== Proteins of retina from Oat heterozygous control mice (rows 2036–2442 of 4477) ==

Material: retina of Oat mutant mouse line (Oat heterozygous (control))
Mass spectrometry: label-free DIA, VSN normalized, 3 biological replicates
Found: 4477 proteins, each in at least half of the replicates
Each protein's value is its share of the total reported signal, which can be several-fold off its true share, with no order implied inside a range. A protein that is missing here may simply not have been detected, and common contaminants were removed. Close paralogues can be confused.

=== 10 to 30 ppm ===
2310061I04Rik
Abcd3
Abce1
Abhd16a
Acad10
Acads
Ache
Acp2
Actr10
Adcy8
Adnp
Adss2
Agl
Agpat1
Ak2
Akap12
Alcam
Aldh1b1
Amer2
Ankfy1
Ankrd33b
Anxa3
Arf5
Arfgap1
Arfgef1
Arfgef2
Arfip1
Arid1a
Arl8a
Arl8b
Armc10
Armc6
Arpc3
Arxes1
Atad1
Atp6ap2
Atp8a1
Atxn2
Avl9
Bag5
Baz1b
Bbs5
Bcam
Bcas2
Bcs1l
Brd3
Brsk2
Btf3l4
Bzw1
C2cd5
Cacna2d4
Cadm3
Calcoco1
Cald1
Camk2a
Cars1
Cbx8
Ccdc136
Ccdc22
Cdc23
Cdc42bpb
Ces1b
Cfap36
Chchd2
Chd6
Cherp
Ciapin1
Clcc1
Clpb
Clptm1
Clu
Coasy
Cops7b
Cpne1
Cpsf1
Crkl
Cryaa
Cryab
Cryba2
Csad
Cst3
Cstf3
Cth
Ctnna2
Cul2
Cwf19l1
Cyfip1
Dbt
Dgke
Dgki
Dhrs13
Dhx16
Dip2b
Diras1
Dmap1
Dnaja3
Dnajb4
Dnajc7
Dpf3
Dpm1
Ecpas
Efl1
Efnb1
Egflam
Elavl2
Elp1
Eml3
Epn1
Epn2
Eps8
Ero1a
Esrrb
Esyt1
Exoc7
Exoc8
Exosc10
Exosc8
Exosc9
Fam177a1
Fam98a
Farp1
Fcsk
Fip1l1
Flot1
Flywch2
Fntb
Frmd5
Fubp3
Gabarapl2
Gak
Gapvd1
Gatad2b
Gatd1
Gclm
Gdpgp1
Ggct
Gid8
Gipc1
Glb1l2
Gnai3
Gnl1
Gnpda2
Gsn
Gspt1
Gss
Gstk1
Gtf2f2
Gtf3c3
H2ac21
Hint2
Hmgcl
Hmgn5
Hpf1
Hsdl2
Hspa12b
Htt
Hypk
Ilkap
Iqgap1
Irf2bpl
Isca2
Itgav
Itgb1
Kcnj14
Kctd12
Kdsr
Khdrbs1
Kif13b
Kif3a
Klc2
Klc3
Klhl36
Kpna6
L1cam
Lamp2
Lamtor3
Lgals1
Lin7a
Lnpk
Lrrc57
Lsm6
Macroh2a2
Manf
Map1lc3a
Map1lc3b
Map2k6
Marchf5
Mdm1
Mecr
Mettl14
Mettl3
Mettl7a3
Mmab
Mob1b
Mon2
Morf4l1
Mras
Mrpl12
Mrpl37
Mrps23
Msh6
Mtcl3
Mtfr1l
Mtmr9
Mtnd4
Mttp
Mydgf
Myh1
Myh4
Myo1b
Nagk
Nans
Ndufa7
Ndufb9
Nelfe
Nenf
Nhlrc2
Niban2
Nipsnap3b
Nisch
Nlgn2
Nmral1
Nosip
Nploc4
Nrbp1
Nrf1
Nsun2
Nt5c2
Nt5dc2
Nucb2
Nudt2
Nudt5
Nup153
Nup214
Nup35
Nup54
Nup98
Odr4
Oga
Opn1mw
Osbp
Oxsr1
P4ha1
Paf1
Parp1
Pcbp4
Pcdh1
Pclo
Pdcd10
Pdcl
Pde12
Pdk3
Pdpk1
Pfdn4
Pfdn5
Phf24
Phf8
Pip4k2c
Pip5k1c
Pitpnb
Plcd3
Plcxd3
Plekha7
Plrg1
Pmm1
Pmpca
Poldip3
Ppfia3
Ppm1g
Ppp1r12a
Ppp4c
Ppp4r2
Ppp4r3a
Prcc
Prepl
Prkce
Prodh
Prpf3
Prpf4
Psd3
Ptcd3
Ptgr2
Ptgr3
Ptk2
Ptpmt1
Ptpra
Ptrh2
Pts
Pym1
Pzp
Rab3gap1
Rab3gap2
Rab3ip
Rab8a
Rab8b
Rabep1
Rabgef1
Rabggtb
Rae1
Rap1a
Rapgef2
Rasa1
Rbfox1
Rbm26
Rdh11
Rdh5
Rnf20
Rock2
Rpp30
Rps15
Rraga
Sar1a
Sbds
Scfd1
Scly
Scrib
Selenot
Serpinb6
Serpinh1
Setd3
Sf3b4
Sh3glb1
Slain2
Slc25a23
Slc25a25
Slc25a35
Smim20
Smndc1
Smpd2
Sms
Snf8
Sorbs2
Spag9
Spcs2
Sphkap
Srl
Srrm1
Ssbp1
Ssrp1
Stat1
Stat5b
Stim1
Stom
Stub1
Stx6
Stxbp2
Stxbp3
Sumo1
Suox
Synrg
Syt2
Taco1
Tbc1d17
Terf2
Them4
Thoc2
Tigar
Tiprl
Tmed4
Tmem11
Tmem167a
Tmem237
Tmem30a
Tmem43
Tmod2
Tnfaip3
Tnks1bp1
Tomm34
Tppp3
Tra2a
Trappc1
Trappc12
Trappc5
Trim9
Trmt5
Tspyl4
Ttc8
Tub
Tusc3
Txnrd2
Uap1
Uba5
Ubac2
Ube2e3
Ubxn6
Ufc1
Ulk3
Usp39
Vax2
Vps13c
Vps36
Vps37a
Vps37c
Vps50
Vps51
Vsx2
Wbp11
Wdr13
Wdr47
Wdr48
Wdr5
Wfs1
Xpo7
Yars2
Zc3h11a
Zc3h4
Zfyve1